== CEL – Bile salt-activated lipase in Homo sapiens [P19835] ==

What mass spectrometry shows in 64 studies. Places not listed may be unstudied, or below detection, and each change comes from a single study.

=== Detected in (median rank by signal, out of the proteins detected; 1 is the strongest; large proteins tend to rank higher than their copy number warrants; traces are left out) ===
- exocrine pancreas | no. 14 of 5800 (2 studies, 4 to 25)
- pancreas | no. 11 of 2600 (7 studies, 9 to 280)
- exocrine pancreas parenchyma | no. 21 of 2500 (1 study)
- breast milk | no. 9 of 270 (2 studies, 8 to 10)
- pancreatic islets | no. 62 of 4700 (3 studies, 15 to 300)
- gut microbiome (microbial community with Homo sapiens) | no. 32 of 790 (1 study)
- feces | no. 53 of 610 (1 study)
- pancreatic tumor | no. 280 of 8200 (2 studies, 68 to 500)
- stool microbiome (microbial community with Homo sapiens) | no. 100 of 720 (1 study)
- urine | no. 160 of 900 (13 studies, middle half 140 to 290)
- pancreatic stroma | no. 290 of 2000 (1 study)
- feces (microbial community with Homo sapiens) | no. 230 of 820 (3 studies, 60 to 860)
- amniotic fluid | no. 390 of 1700 (2 studies, 250 to 530)
- stool | no. 210 of 370 (1 study)
- patient-derived tumoroids | no. 1200 of 6600 (1 study)
- SW1463 cells | no. 1400 of 8600 (1 study)
- municipal wastewater influent (microbial community with Homo sapiens) | no. 1600 of 9000 (1 study)
- semen | no. 720 of 1800 (1 study)
- seminal plasma | no. 500 of 780 (1 study)
- bronchoalveolar lavage fluid | no. 800 of 2000 (1 study)
- prostate cancer organoids | no. 1500 of 7100 (1 study)
- NCI-H660 cells | no. 2400 of 9500 (1 study)
- esophagus | no. 2200 of 4700 (2 studies, 1800 to 2500)
- choroid plexus organoids | no. 3100 of 6300 (1 study)
- GP2d cells | no. 3900 of 6200 (1 study)
- MIA PaCa-2 cells | no. 5200 of 8600 (1 study)

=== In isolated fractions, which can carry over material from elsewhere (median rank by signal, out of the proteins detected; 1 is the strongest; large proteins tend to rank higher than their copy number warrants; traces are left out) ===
- HCC4018 cells, culture medium | no. 3 of 1500 (1 study)
- breast milk, milk serum | no. 10 of 200 (1 study)
- milk, extracellular vesicles | no. 9 of 140 (1 study)
- amniotic fluid, extracellular vesicles | no. 310 of 3400 (3 studies, 190 to 340)
- bronchial epithelial cells, mucus | no. 350 of 4000 (1 study)
- nasal epithelial cells, mucus | no. 690 of 4000 (1 study)
- cerebrospinal fluid, bead-enriched fraction | no. 430 of 1500 (1 study)
- HBEC34-KT cells, culture medium | no. 1100 of 5000 (1 study)
- LS1034 cells, culture medium | no. 1300 of 5700 (1 study)

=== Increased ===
- esophageal biopsies from humans; Barrett's esophagus vs normal esophagus: 12x (n=5)
- human induced pluripotent stem cells differentiated into keratinocytes in culture; passage 0 vs day 17 of differentiation: quantified only in Passage 0 (n=5)
- human jejunal enteroids derived from adult stem cells; basal-out suspension culture vs Matrigel culture, both in differentiation medium for 6 days: quantified only in Basal-out enteroids (n=4)
- early-stage non-small cell lung cancer tumours; large cell neuroendocrine carcinoma vs adenocarcinoma: 3.6x (n=10)

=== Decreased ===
- extracellular vesicles isolated from human amniotic fluid; term vs second trimester gestation: 38x (n=6)
- microdissected parenchymal regions of pancreas from pancreatic ductal adenocarcinoma patients; neoplastic parenchyma vs histologically healthy acinar parenchyma: 41x (n=9)
- formalin-fixed paraffin-embedded pancreas tissue from people; pancreatoblastoma vs normal: 31x (n=9)
- formalin-fixed paraffin-embedded pancreas tissue from people; pancreatic ductal adenocarcinoma vs normal: 2800x (n=9)
- urine of adult people; CKD stage 3 vs healthy controls: 4.5x (n=6)
- urine of adult people; CKD stage 5 vs healthy controls: 130x (n=6)
- urine of adult people; CKD stage 5 vs CKD stage 1: 83x (n=9)
- urine of people in living kidney transplantation; recipients 4 weeks after transplantation vs donors before transplantation: 4.1x (n=23)

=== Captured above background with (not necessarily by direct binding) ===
- human cerebrospinal fluid peptides in the flow-through of mixed-mode anion exchange glycopeptide enrichment; nanoparticle set A enrichment vs no nanoparticles: 7.2x (n=2)

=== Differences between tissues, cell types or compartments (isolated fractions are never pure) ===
- washed milk fat globules from human breast milk; milk fat globule membrane fraction vs intact milk fat globules: 2.4x lower (n=12)
- Homo sapiens cerebrospinal fluid; extracellular vesicles vs input CSF: 2.9x higher (n=2, technical repeats)
- Homo sapiens; islets vs exocrine tissue, non-pregnant: 12x lower (n=6)